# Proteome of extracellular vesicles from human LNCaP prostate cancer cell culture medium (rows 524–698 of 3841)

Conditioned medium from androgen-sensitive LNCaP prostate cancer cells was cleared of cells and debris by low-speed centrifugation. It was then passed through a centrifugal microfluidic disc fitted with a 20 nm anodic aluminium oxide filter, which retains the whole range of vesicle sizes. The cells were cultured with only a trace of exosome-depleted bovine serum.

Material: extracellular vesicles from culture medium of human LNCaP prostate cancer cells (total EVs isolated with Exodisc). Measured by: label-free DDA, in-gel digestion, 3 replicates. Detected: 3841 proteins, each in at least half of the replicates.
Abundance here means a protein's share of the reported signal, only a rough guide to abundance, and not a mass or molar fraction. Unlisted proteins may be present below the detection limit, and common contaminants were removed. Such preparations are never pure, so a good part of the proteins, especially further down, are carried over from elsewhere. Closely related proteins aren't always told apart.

| rank | gene | name | abundance (%) |
| --- | --- | --- | --- |
| 524 | ADSL | Adenylosuccinate lyase | 0.024 |
| 525 | RPS11 | Small ribosomal subunit protein uS17 | 0.024 |
| 526 | CHST14 | Carbohydrate sulfotransferase 14 | 0.024 |
| 527 | SLC25A10 | Mitochondrial dicarboxylate carrier | 0.024 |
| 528 | EIF3D | Eukaryotic translation initiation factor 3 subunit D | 0.024 |
| 529 | GNAS | Guanine nucleotide-binding protein G(s) subunit alpha isoforms XLas | 0.024 |
| 530 | SMC2 | Structural maintenance of chromosomes protein 2 | 0.024 |
| 531 | SEC24C | Protein transport protein Sec24C | 0.023 |
| 532 | FKBP10 | Peptidyl-prolyl cis-trans isomerase FKBP10 | 0.023 |
| 533 | EPCAM | Epithelial cell adhesion molecule | 0.023 |
| 534 | KTN1 | Kinectin | 0.023 |
| 535 | SRSF2 | Serine/arginine-rich splicing factor 2 | 0.023 |
| 536 | NSF | Vesicle-fusing ATPase | 0.023 |
| 537 | COPG1 | Coatomer subunit gamma-1 | 0.023 |
| 538 | MCM3 | DNA replication licensing factor MCM3 | 0.023 |
| 539 | ARF6 | ADP-ribosylation factor 6 | 0.023 |
| 540 | XPNPEP1 | Xaa-Pro aminopeptidase 1 | 0.023 |
| 541 | NIBAN2 | Protein Niban 2 | 0.023 |
| 542 | DDX1 | ATP-dependent RNA helicase DDX1 | 0.023 |
| 543 | ETFA | Electron transfer flavoprotein subunit alpha, mitochondrial | 0.023 |
| 544 | ME1 | NADP-dependent malic enzyme | 0.023 |
| 545 | S100A9 | Protein S100-A9 | 0.023 |
| 546 | STIP1 | Stress-induced-phosphoprotein 1 | 0.023 |
| 547 | TRAP1 | Heat shock protein 75 kDa, mitochondrial | 0.022 |
| 548 | QARS1 | Glutamine--tRNA ligase | 0.022 |
| 549 | FH | Fumarate hydratase, mitochondrial | 0.022 |
| 550 | DBNL | Drebrin-like protein | 0.022 |
| 551 | TRPM4 | Transient receptor potential cation channel subfamily M member 4 | 0.022 |
| 552 | RAB2A | Ras-related protein Rab-2A | 0.022 |
| 553 | SIL1 | Nucleotide exchange factor SIL1 | 0.022 |
| 554 | PSMD12 | 26S proteasome non-ATPase regulatory subunit 12 | 0.022 |
| 555 | DCPS | m7GpppX diphosphatase | 0.022 |
| 556 | CKMT1A | Creatine kinase U-type, mitochondrial | 0.022 |
| 557 | DNMT1 | DNA (cytosine-5)-methyltransferase 1 | 0.022 |
| 558 | AP2A1 | AP-2 complex subunit alpha-1 | 0.022 |
| 559 | COPB2 | Coatomer subunit beta' | 0.022 |
| 560 | YWHAG | 14-3-3 protein gamma | 0.021 |
| 561 | GGCT | Gamma-glutamylcyclotransferase | 0.021 |
| 562 | MVP | Major vault protein | 0.021 |
| 563 | CSDE1 | Cold shock domain-containing protein E1 | 0.021 |
| 564 | CAPZA1 | F-actin-capping protein subunit alpha-1 | 0.021 |
| 565 | GFPT1 | Glutamine--fructose-6-phosphate aminotransferase [isomerizing] 1 | 0.021 |
| 566 | DDX3X | ATP-dependent RNA helicase DDX3X | 0.021 |
| 567 | ARL6IP5 | PRA1 family protein 3 | 0.021 |
| 568 | MTA2 | Metastasis-associated protein MTA2 | 0.021 |
| 569 | SERPINB6 | Serpin B6 | 0.021 |
| 570 | CUL4B | Cullin-4B | 0.021 |
| 571 | VAT1 | Synaptic vesicle membrane protein VAT-1 homolog | 0.021 |
| 572 | LMAN2 | Vesicular integral-membrane protein VIP36 | 0.021 |
| 573 | HNRNPA3 | Heterogeneous nuclear ribonucleoprotein A3 | 0.021 |
| 574 | SUMO1 | Small ubiquitin-related modifier 1 | 0.021 |
| 575 | BPNT1 | 3'(2'),5'-bisphosphate nucleotidase 1 | 0.021 |
| 576 | CDC42 | Cell division control protein 42 homolog | 0.021 |
| 577 | CLDN3 | Claudin-3 | 0.02 |
| 578 | FARSA | Phenylalanine--tRNA ligase alpha subunit | 0.02 |
| 579 | PRPS1 | Ribose-phosphate pyrophosphokinase 1 | 0.02 |
| 580 | PSMD1 | 26S proteasome non-ATPase regulatory subunit 1 | 0.02 |
| 581 | USP7 | Ubiquitin carboxyl-terminal hydrolase 7 | 0.02 |
| 582 | GGH | Gamma-glutamyl hydrolase | 0.02 |
| 583 | EFTUD2 | 116 kDa U5 small nuclear ribonucleoprotein component | 0.02 |
| 584 | COPS3 | COP9 signalosome complex subunit 3 | 0.02 |
| 585 | SPTBN2 | Spectrin beta chain, non-erythrocytic 2 | 0.02 |
| 586 | ANXA1 | Annexin A1 | 0.019 |
| 587 | HS1BP3 | HCLS1-binding protein 3 | 0.019 |
| 588 | PSAT1 | Phosphoserine aminotransferase | 0.019 |
| 589 | VIM | Vimentin | 0.019 |
| 590 | OGDH | 2-oxoglutarate dehydrogenase complex component E1 | 0.019 |
| 591 | RPS5 | Small ribosomal subunit protein uS7 | 0.019 |
| 592 | CD81 | CD81 antigen | 0.019 |
| 593 | AP1M2 | AP-1 complex subunit mu-2 | 0.019 |
| 594 | RRBP1 | Ribosome-binding protein 1 | 0.019 |
| 595 | EPPK1 | Epiplakin | 0.019 |
| 596 | UBA2 | SUMO-activating enzyme subunit 2 | 0.019 |
| 597 | RPS13 | Small ribosomal subunit protein uS15 | 0.019 |
| 598 | ELAVL1 | ELAV-like protein 1 | 0.019 |
| 599 | GALK1 | Galactokinase | 0.019 |
| 600 | DPP3 | Dipeptidyl peptidase 3 | 0.019 |
| 601 | PHKB | Phosphorylase b kinase regulatory subunit beta | 0.019 |
| 602 | PDS5A | Sister chromatid cohesion protein PDS5 homolog A | 0.019 |
| 603 | NOP58 | Nucleolar protein 58 | 0.019 |
| 604 | MVB12A | Multivesicular body subunit 12A | 0.019 |
| 605 | PHB2 | Prohibitin-2 | 0.018 |
| 606 | SRP72 | Signal recognition particle subunit SRP72 | 0.018 |
| 607 | HADHA | Trifunctional enzyme subunit alpha, mitochondrial | 0.018 |
| 608 | PRDX5 | Peroxiredoxin-5, mitochondrial | 0.018 |
| 609 | HCFC1 | Host cell factor 1 | 0.018 |
| 610 | TOM1L1 | TOM1-like protein 1 | 0.018 |
| 611 | EHD1 | EH domain-containing protein 1 | 0.018 |
| 612 | TMEM33 | Transmembrane protein 33 | 0.018 |
| 613 | DYNC1LI1 | Cytoplasmic dynein 1 light intermediate chain 1 | 0.018 |
| 614 | CSNK2A1 | Casein kinase II subunit alpha | 0.018 |
| 615 | CAD | Multifunctional protein CAD | 0.018 |
| 616 | ATP1B1 | Sodium/potassium-transporting ATPase subunit beta-1 | 0.018 |
| 617 | RPL6 | Large ribosomal subunit protein eL6 | 0.018 |
| 618 | PTBP1 | Polypyrimidine tract-binding protein 1 | 0.018 |
| 619 | B4GALT4 | Beta-1,4-galactosyltransferase 4 | 0.018 |
| 620 | DPP7 | Dipeptidyl peptidase 2 | 0.018 |
| 621 | FTL | Ferritin light chain | 0.018 |
| 622 | APOD | Apolipoprotein D | 0.018 |
| 623 | SF3A1 | Splicing factor 3A subunit 1 | 0.018 |
| 624 | ANP32B | Acidic leucine-rich nuclear phosphoprotein 32 family member B | 0.018 |
| 625 | CANX | Calnexin | 0.018 |
| 626 | EPHX2 | Bifunctional epoxide hydrolase 2 | 0.018 |
| 627 | SMPDL3B | Acid sphingomyelinase-like phosphodiesterase 3b | 0.018 |
| 628 | HSPH1 | Heat shock protein 105 kDa | 0.018 |
| 629 | CDC16 | Cell division cycle protein 16 homolog | 0.018 |
| 630 | RPL15 | Large ribosomal subunit protein eL15 | 0.017 |
| 631 | NDRG1 | Protein NDRG1 | 0.017 |
| 632 | NAMPT | Nicotinamide phosphoribosyltransferase | 0.017 |
| 633 | TBCD | Tubulin-specific chaperone D | 0.017 |
| 634 | MLEC | Malectin | 0.017 |
| 635 | LDLR | Low-density lipoprotein receptor | 0.017 |
| 636 | HNRNPC | Heterogeneous nuclear ribonucleoproteins C1/C2 | 0.017 |
| 637 | CLGN | Calmegin | 0.017 |
| 638 | ACY1 | Aminoacylase-1 | 0.017 |
| 639 | AHNAK | Neuroblast differentiation-associated protein AHNAK | 0.017 |
| 640 | DHX15 | ATP-dependent RNA helicase DHX15 | 0.017 |
| 641 | ECHS1 | Enoyl-CoA hydratase, mitochondrial | 0.017 |
| 642 | GAS6 | Growth arrest-specific protein 6 | 0.017 |
| 643 | ASNS | Asparagine synthetase [glutamine-hydrolyzing] | 0.017 |
| 644 | GART | Trifunctional purine biosynthetic protein adenosine-3 | 0.017 |
| 645 | TRIM38 | E3 ubiquitin-protein ligase TRIM38 | 0.017 |
| 646 | SPTBN1 | Spectrin beta chain, non-erythrocytic 1 | 0.017 |
| 647 | EIF5B | Eukaryotic translation initiation factor 5B | 0.017 |
| 648 | AIFM1 | Apoptosis-inducing factor 1, mitochondrial | 0.017 |
| 649 | PCSK6 | Proprotein convertase subtilisin/kexin type 6 | 0.017 |
| 650 | TRIP13 | Pachytene checkpoint protein 2 homolog | 0.017 |
| 651 | ETF1 | Eukaryotic peptide chain release factor subunit 1 | 0.017 |
| 652 | SNRNP200 | U5 small nuclear ribonucleoprotein 200 kDa helicase | 0.017 |
| 653 | FLNC | Filamin-C | 0.017 |
| 654 | KEAP1 | Kelch-like ECH-associated protein 1 | 0.017 |
| 655 | CLUH | Clustered mitochondria protein homolog | 0.017 |
| 656 | EXOSC10 | Exosome complex component 10 | 0.017 |
| 657 | BAG6 | Large proline-rich protein BAG6 | 0.017 |
| 658 | ASAH1 | Acid ceramidase | 0.017 |
| 659 | G6PD | Glucose-6-phosphate 1-dehydrogenase | 0.017 |
| 660 | YBX1 | Y-box-binding protein 1 | 0.017 |
| 661 | CUL2 | Cullin-2 | 0.017 |
| 662 | ETFB | Electron transfer flavoprotein subunit beta | 0.017 |
| 663 | AP1B1 | AP-1 complex subunit beta-1 | 0.016 |
| 664 | CRYZ | Quinone oxidoreductase | 0.016 |
| 665 | S100A8 | Protein S100-A8 | 0.016 |
| 666 | FLII | Protein flightless-1 homolog | 0.016 |
| 667 | METRN | Meteorin | 0.016 |
| 668 | DNAJA1 | DnaJ homolog subfamily A member 1 | 0.016 |
| 669 | ADK | Adenosine kinase | 0.016 |
| 670 | ASS1 | Argininosuccinate synthase | 0.016 |
| 671 | MTCH1 | Mitochondrial carrier homolog 1 | 0.016 |
| 672 | PTPRS | Receptor-type tyrosine-protein phosphatase S | 0.016 |
| 673 | OSBP | Oxysterol-binding protein 1 | 0.016 |
| 674 | PGM3 | Phosphoacetylglucosamine mutase | 0.016 |
| 675 | FAM114A1 | Protein NOXP20 | 0.016 |
| 676 | PYCR1 | Pyrroline-5-carboxylate reductase 1, mitochondrial | 0.016 |
| 677 | ITGA3 | Integrin alpha-3 | 0.016 |
| 678 | RPL4 | Large ribosomal subunit protein uL4 | 0.016 |
| 679 | CUL5 | Cullin-5 | 0.016 |
| 680 | SCPEP1 | Retinoid-inducible serine carboxypeptidase | 0.016 |
| 681 | AMPD2 | AMP deaminase 2 | 0.016 |
| 682 | RANGAP1 | Ran GTPase-activating protein 1 | 0.016 |
| 683 | PACSIN2 | Protein kinase C and casein kinase substrate in neurons protein 2 | 0.016 |
| 684 | PDXK | Pyridoxal kinase | 0.016 |
| 685 | GNB2 | Guanine nucleotide-binding protein G(I)/G(S)/G(T) subunit beta-2 | 0.016 |
| 686 | BLVRB | Flavin reductase (NADPH) | 0.016 |
| 687 | TJP1 | Tight junction protein 1 | 0.016 |
| 688 | PRMT5 | Protein arginine N-methyltransferase 5 | 0.016 |
| 689 | LSR | Lipolysis-stimulated lipoprotein receptor | 0.016 |
| 690 | LONP1 | Lon protease homolog, mitochondrial | 0.016 |
| 691 | CD2AP | CD2-associated protein | 0.015 |
| 692 | HNRNPM | Heterogeneous nuclear ribonucleoprotein M | 0.015 |
| 693 | GDI1 | Rab GDP dissociation inhibitor alpha | 0.015 |
| 694 | CRYL1 | Lambda-crystallin homolog | 0.015 |
| 695 | TIMM44 | Mitochondrial import inner membrane translocase subunit TIM44 | 0.015 |
| 696 | SNX2 | Sorting nexin-2 | 0.015 |
| 697 | PRPSAP2 | Phosphoribosyl pyrophosphate synthase-associated protein 2 | 0.015 |
| 698 | GOLM2 | Protein GOLM2 | 0.015 |